## Cricetulus griseus I79_008539 (Magnesium-dependent phosphatase 1) [G3HDD5]

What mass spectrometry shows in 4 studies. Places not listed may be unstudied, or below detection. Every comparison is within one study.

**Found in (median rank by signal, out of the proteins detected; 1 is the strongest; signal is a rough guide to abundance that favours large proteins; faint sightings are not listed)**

- CHO cells | #660 of 1100 (1 study)
- CHO-K1 cells | #2600 of 5000 (2 studies, 2300 to 3000)

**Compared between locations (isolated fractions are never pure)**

- Cricetulus griseus CHO-K1 cells | small extracellular vesicles vs soluble host cell protein, late death phase | quantified only in HCP late death (n=2)